## Homo sapiens CYB5A (Cytochrome b5) (entries 1 to 233 of 935)

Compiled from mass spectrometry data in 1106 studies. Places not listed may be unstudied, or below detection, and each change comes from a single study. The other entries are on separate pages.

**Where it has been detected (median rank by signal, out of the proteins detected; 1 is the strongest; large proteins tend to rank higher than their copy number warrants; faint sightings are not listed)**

induced hepatocytes | no. 32 of 5900 (1 study)
primary hepatocytes | no. 35 of 4900 (3 studies, 33 to 120)
cultured adipocytes | no. 66 of 6000 (1 study)
liver | no. 70 of 4700 (21 studies, middle half 38 to 170)
lung airway cells | no. 43 of 1500 (1 study)
jejunal enterocytes | no. 90 of 6200 (1 study)
hepatocyte spheroids | no. 73 of 3200 (3 studies, 13 to 120)
hepatocytes | no. 83 of 3500 (7 studies, 14 to 300)
HepaRG cells | no. 72 of 2200 (3 studies, 68 to 140)
pheochromocytoma cells | no. 100 of 3600 (1 study)
lung alveoli | no. 95 of 1700 (1 study)
EBC-1 cells | no. 170 of 5000 (2 studies, 160 to 180)
jejunal mucosa | no. 200 of 6400 (1 study)
exocrine pancreas | no. 200 of 5800 (2 studies, 120 to 280)
patient-derived tumoroids | no. 220 of 6600 (1 study)
thrombus | no. 130 of 2300 (1 study)
hepatocyte-like cells | no. 160 of 3300 (1 study)
ileum | no. 170 of 3500 (1 study)
ileal surface epithelium | no. 99 of 1100 (1 study)
brown adipocytes | no. 180 of 3100 (1 study)
small airway | no. 180 of 2600 (1 study)
H441 cells | no. 320 of 7600 (3 studies, 150 to 560)
trigeminal ganglion | no. 190 of 2300 (1 study)
kidney | no. 210 of 2700 (10 studies, middle half 140 to 320)
honeycomb cyst airway | no. 260 of 3500 (1 study)
H1944 cells | no. 220 of 2700 (1 study)
stem cell-derived islets | no. 300 of 4700 (1 study)
kidney cortex | no. 310 of 4600 (2 studies, 120 to 490)
duodenum | no. 170 of 1300 (2 studies, 79 to 260)
lung | no. 260 of 3100 (9 studies, middle half 230 to 530)
skin organoid epidermis | no. 400 of 7100 (1 study)
iPSC-derived podocytes | no. 290 of 3400 (1 study)
germinal vesicle oocytes | no. 380 of 6000 (1 study)
subcutaneous adipose tissue | no. 270 of 3100 (4 studies, 120 to 550)
nasal epithelium ALI culture (Homo sapiens with Severe acute respiratory syndrome coronavirus 2) | no. 350 of 4300 (1 study)
pancreas | no. 270 of 2600 (7 studies, 66 to 1100)
HCC1937 cells | no. 340 of 4100 (1 study)
HepAD38 cells | no. 360 of 4400 (1 study)
nasal epithelium ALI culture | no. 360 of 4300 (1 study)
visceral adipose tissue | no. 260 of 2300 (3 studies, 120 to 270)
jejunal enteroids | no. 450 of 6700 (1 study)
granulosa cells | no. 360 of 4000 (4 studies, 150 to 450)
2-cell embryo | no. 450 of 6100 (1 study)
lentoid bodies | no. 530 of 8700 (1 study)
intestinal organoid monolayers (Homo sapiens with microbial community) | no. 460 of 6300 (1 study)
pancreatic ductal adenocarcinoma xenograft (Homo sapiens with Mus musculus) | no. 320 of 2800 (1 study)
hepatic progenitor cells | no. 360 of 3400 (1 study)
colorectal cancer organoids | no. 500 of 6200 (3 studies, 460 to 3000)
dermis | no. 250 of 1500 (2 studies, 61 to 440)
C3A cells | no. 380 of 3400 (1 study)
kidney organoids | no. 410 of 3800 (2 studies, 330 to 500)
telencephalic organoids | no. 510 of 5900 (1 study)
melanoma tumor | no. 350 of 2700 (1 study)
A549-ACE2 cells (Homo sapiens with Severe acute respiratory syndrome-related coronavirus) | no. 510 of 5700 (1 study)
HepG2 cells | no. 530 of 6000 (20 studies, middle half 380 to 1100)
amniotic fluid cells | no. 350 of 2700 (1 study)
bile duct | no. 360 of 2800 (2 studies, 330 to 390)
MDA-MB-415 cells | no. 440 of 4000 (1 study)
urinary bladder | no. 470 of 4600 (1 study)
adipocytes | no. 430 of 3700 (2 studies, 79 to 780)
Huh7 cells (Homo sapiens with Dengue virus) | no. 300 of 1800 (1 study)
adrenal gland | no. 580 of 6300 (3 studies, 550 to 3700)
PEO1 cells | no. 590 of 6300 (1 study)
epidermis | no. 360 of 2300 (3 studies, 49 to 1400)
LNCaP cells | no. 550 of 5000 (8 studies, middle half 360 to 660)
prostate cancer cells | no. 660 of 7100 (3 studies, 450 to 2100)
VCaP cells | no. 630 of 6300 (2 studies, 330 to 940)
lung tumor | no. 550 of 4700 (5 studies, 170 to 1400)
alveolar type 2 epithelial cells | no. 420 of 2600 (1 study)
red blood cells | no. 230 of 760 (5 studies, 140 to 320)
breast tumor | no. 510 of 3700 (8 studies, middle half 360 to 1200)
head and neck squamous cell carcinoma tumor | no. 830 of 9200 (1 study)
air-liquid interface bronchial epithelial cultures (Homo sapiens with Rhinovirus C) | no. 380 of 1900 (1 study)
teratoma | no. 520 of 3400 (1 study)
ovary | no. 530 of 3600 (2 studies, 400 to 670)
cytotrophoblast progenitor cells | no. 480 of 2900 (1 study)
breast | no. 580 of 4200 (4 studies, 180 to 2300)
D283 Med cells | no. 880 of 9600 (1 study)
SW1463 cells | no. 840 of 8600 (1 study)
epithelium overlying fibroblastic foci | no. 450 of 2500 (1 study)
cholangiocytes | no. 790 of 7500 (1 study)
Merkel cell carcinoma xenograft tumor (Homo sapiens with Mus musculus) | no. 950 of 11000 (1 study)
enteroids | no. 730 of 6300 (1 study)
interventricular septum | no. 680 of 5400 (1 study)
CD4+ CAR-T cells | no. 660 of 5100 (1 study)
glomeruli | no. 580 of 3800 (2 studies, 470 to 690)
liver spheroids | no. 570 of 3700 (2 studies, 540 to 600)
embryonic stem cells | no. 790 of 7100 (6 studies, 340 to 5000)
liver metastasis | no. 790 of 7000 (1 study)
pelvis | no. 710 of 5400 (1 study)
placenta | no. 490 of 2500 (1 study)
trophectoderm stem cells | no. 540 of 3000 (1 study)
lymph node perfusate | no. 380 of 1500 (1 study)
BeWo b30 cells | no. 630 of 4000 (1 study)
alveoli | no. 380 of 1400 (1 study)
OVCAR-3 cells | no. 870 of 7300 (3 studies, 840 to 2300)
ACH-3P cells | no. 520 of 2600 (1 study)
Huh7 cells (Homo sapiens with Poliovirus) | no. 430 of 1800 (1 study)
kidney tubulointerstitium | no. 860 of 6800 (1 study)
Huh7 cells (Homo sapiens with Zika virus) | no. 450 of 1800 (1 study)
paraganglioma | no. 620 of 3500 (1 study)
bronchoalveolar lavage fluid | no. 610 of 3300 (2 studies, 200 to 1000)
pancreatic tumor epithelium | no. 600 of 3200 (1 study)
prostate tumor xenograft | no. 420 of 1500 (1 study)
meningioma | no. 430 of 1600 (2 studies, 380 to 480)
kidney tubules | no. 760 of 5000 (1 study)
liver microtissues | no. 390 of 1300 (1 study)
double-positive cells | no. 850 of 5800 (1 study)
LX-2 cells | no. 960 of 7300 (2 studies, 930 to 980)
LS180 cells | no. 1200 of 11000 (1 study)
glioblastoma primary cells | no. 660 of 3200 (1 study)
prostate tumor orthograft (Homo sapiens with Mus musculus) | no. 640 of 3000 (1 study)
LNCaP AI cells | no. 970 of 6700 (1 study)
SK-N-BE(2)-C cells | no. 820 of 4700 (1 study)
NCI-H1975 cells | no. 880 of 5500 (2 studies, 810 to 960)
exocrine pancreas parenchyma | no. 590 of 2500 (1 study)
myocardium | no. 650 of 2800 (1 study)
rectal cancer | no. 770 of 4000 (1 study)
colon submucosa/wall | no. 670 of 3000 (1 study)
neurons | no. 940 of 5800 (1 study)
glomerulus | no. 530 of 1800 (4 studies, 120 to 810)
tubulointerstitium | no. 450 of 1300 (1 study)
muscle-tendon tissue | no. 690 of 3000 (1 study)
Huh7 xenograft tumor (Homo sapiens with Mus musculus) | no. 850 of 4400 (1 study)
A549 cells (Homo sapiens with Influenza A virus) | no. 1100 of 7100 (4 studies, 560 to 2300)
neural progenitor cells | no. 1100 of 7300 (3 studies, 890 to 3100)
ovarian tumor | no. 1100 of 7300 (3 studies, 930 to 1900)
pancreatic tumor stroma | no. 570 of 1900 (1 study)
skin | no. 760 of 3400 (11 studies, middle half 420 to 1200)
mammary xenograft tumor (Homo sapiens with Mus musculus) | no. 1200 of 8100 (1 study)
SU-DIPGXIII cells | no. 670 of 2600 (1 study)
HT-29 cells | no. 1100 of 7100 (6 studies, 660 to 3800)
SK-BR-3 cells | no. 980 of 5600 (3 studies, 600 to 3000)
stratum corneum | no. 790 of 3500 (1 study)
cardiac organoids | no. 960 of 5200 (2 studies, 700 to 1200)
inner annulus fibrosus | no. 420 of 970 (1 study)
Huh7 cells | no. 1100 of 7000 (12 studies, middle half 890 to 1700)
skull bone marrow | no. 880 of 4300 (1 study)
pancreatic islets | no. 920 of 4700 (3 studies, 830 to 1200)
blastocyst | no. 1000 of 5800 (1 study)
COR-L24 cells | no. 1200 of 8500 (1 study)
iPSC-derived cardiomyocyte differentiation culture | no. 900 of 4400 (1 study)
bronchial epithelial cells | no. 930 of 4600 (2 studies, 380 to 1500)
ChiPS4 cells | no. 850 of 3900 (1 study)
left ventricle | no. 970 of 5000 (5 studies, 720 to 2500)
pericytes (Homo sapiens with Severe acute respiratory syndrome coronavirus 2) | no. 1100 of 6500 (1 study)
vertebra | no. 1000 of 5700 (1 study)
buccal epithelial cells | no. 300 of 440 (1 study)
ERα-CALUX cells | no. 970 of 4700 (1 study)
metastatic pancreatic ductal adenocarcinoma tumor | no. 1200 of 7000 (1 study)
colorectal adenoma | no. 1000 of 5200 (2 studies, 740 to 1300)
mature scar | no. 540 of 1400 (1 study)
prostate cancer organoids | no. 1200 of 7100 (1 study)
Calu-3 cells | no. 1300 of 7400 (2 studies, 1200 to 1300)
hESC-derived organoids | no. 1300 of 7200 (1 study)
VL-17A cells | no. 1200 of 6100 (1 study)
pancreatic β-like cell spheroids | no. 720 of 2400 (1 study)
lung adenocarcinoma cells | no. 1300 of 7100 (2 studies, 130 to 2400)
colon organoids | no. 860 of 3300 (3 studies, 830 to 1100)
H460 cells | no. 820 of 3000 (1 study)
iPSC-derived cardiomyocytes | no. 1200 of 6000 (7 studies, 500 to 2900)
451Lu cells | no. 950 of 4000 (1 study)
gastric cancer cell lines | no. 1300 of 7500 (1 study)
reticulocytes | no. 520 of 1200 (1 study)
22Rv1 cells | no. 1100 of 5200 (7 studies, 760 to 3200)
meibomian gland carcinoma cells | no. 940 of 3800 (1 study)
pancreatic duct-like organoids | no. 1100 of 5200 (2 studies, 890 to 1300)
appendix | no. 690 of 2000 (1 study)
pericytes (Homo sapiens with Human immunodeficiency virus 1 with Severe acute respiratory syndrome coronavirus 2) | no. 1200 of 6500 (1 study)
SK-MEL-147 cells | no. 1400 of 8000 (1 study)
gingival fibroblasts (Homo sapiens with Human alphaherpesvirus 1) | no. 1100 of 5200 (1 study)
iPSC-derived cardiac cells | no. 1300 of 6800 (1 study)
SD-1 cells | no. 1200 of 5700 (1 study)
MCF10A cells | no. 1200 of 5600 (9 studies, middle half 1100 to 1800)
NCI-H292 cells | no. 710 of 2000 (1 study)
type 2 skeletal muscle fibers | no. 690 of 1900 (1 study)
right ventricle myocardium | no. 820 of 2600 (1 study)
Calu-3 cells (Homo sapiens with Severe acute respiratory syndrome coronavirus 2) | no. 1400 of 7400 (4 studies, 780 to 3400)
leukemic stem/progenitor cells | no. 1400 of 7800 (1 study)
A549 cells | no. 1300 of 6200 (30 studies, middle half 790 to 2400)
JSQ-3 cells | no. 920 of 3300 (1 study)
HFF-1 cells (Homo sapiens with Human betaherpesvirus 5) | no. 1100 of 5100 (1 study)
colon | no. 810 of 2500 (6 studies, 590 to 1100)
Hep3B2.1-7 cells | no. 1300 of 6600 (1 study)
HaCaT cells | no. 920 of 3200 (8 studies, middle half 800 to 1600)
induced pluripotent stem cells | no. 1300 of 6200 (17 studies, middle half 1100 to 1500)
OMM2.3 cells | no. 930 of 3300 (1 study)
small intestine epithelium | no. 490 of 890 (1 study)
QH cells | no. 970 of 3500 (1 study)
Ishikawa cells | no. 1000 of 3900 (1 study)
blood | no. 500 of 950 (1 study)
blood outgrowth endothelial cells | no. 1500 of 8300 (1 study)
HUVEC-CS cells | no. 1300 of 5900 (1 study)
HCT-15 cells | no. 1300 of 5900 (2 studies, 980 to 1500)
A431 cells | no. 1300 of 6200 (4 studies, 650 to 2700)
synovial fibroblasts | no. 1100 of 4100 (2 studies)
brainstem organoids | no. 920 of 3000 (1 study)
Huh-7 Lunet cells | no. 870 of 2700 (1 study)
right atrial appendage | no. 1100 of 3900 (1 study)
left atrium | no. 1200 of 5300 (1 study)
esophageal epithelium | no. 840 of 2500 (1 study)
aortic valve | no. 1000 of 3800 (1 study)
astrocytes (Homo sapiens with Severe acute respiratory syndrome coronavirus 2) | no. 1300 of 5600 (1 study)
intestine | no. 830 of 2400 (2 studies, 230 to 1400)
prostate | no. 860 of 2500 (3 studies, 260 to 1200)
astrocytes (Homo sapiens with Human immunodeficiency virus 1 with Severe acute respiratory syndrome coronavirus 2) | no. 1300 of 5600 (1 study)
trophoblast stem cells | no. 1200 of 5200 (2 studies, 720 to 1800)
HFF-1 cells (Homo sapiens with Monkeypox virus) | no. 950 of 3000 (1 study)
pelvis bone marrow | no. 1300 of 5500 (1 study)
BT40 cells | no. 1200 of 4600 (1 study)
left atrial appendage | no. 820 of 2200 (1 study)
endometrium | no. 1100 of 4000 (1 study)
HFF-1 cells | no. 1200 of 4700 (4 studies, 950 to 1500)
heart | no. 940 of 2800 (5 studies, 450 to 1700)
left ventricle myocardium | no. 930 of 2700 (3 studies, 270 to 1100)
glioblastoma | no. 1600 of 8300 (2 studies, 1300 to 2000)
N/TERT-1 keratinocytes | no. 1500 of 6900 (1 study)
mobilized peripheral blood CD34+ cells | no. 1700 of 8300 (1 study)
bone marrow reticulocytes | no. 760 of 1700 (1 study)
pancreatic cancer cells | no. 1500 of 7000 (2 studies, 1300 to 1700)
endothelial colony forming cells | no. 1700 of 8300 (1 study)
organotypic epidermis | no. 1500 of 6700 (1 study)
pericytes | no. 1500 of 6500 (1 study)
dermal fibroblasts | no. 1300 of 5000 (9 studies, middle half 1000 to 1500)
monocyte-derived macrophages | no. 1400 of 5700 (7 studies, 770 to 2300)
ACHN cells | no. 1100 of 3400 (1 study)
bone marrow mesenchymal stromal cells | no. 1300 of 4800 (2 studies, 1000 to 1600)
A549 cells (Homo sapiens with Influenza B virus) | no. 1300 of 5300 (1 study)
circulating osteoprogenitor cells | no. 990 of 2900 (1 study)
Huh7 cells (Homo sapiens with MERS coronavirus) | no. 1500 of 6900 (1 study)
colon mucosa | no. 1100 of 3700 (4 studies, 820 to 1500)
NBL-S cells | no. 1200 of 3900 (1 study)
RCC4 cells | no. 1500 of 6300 (1 study)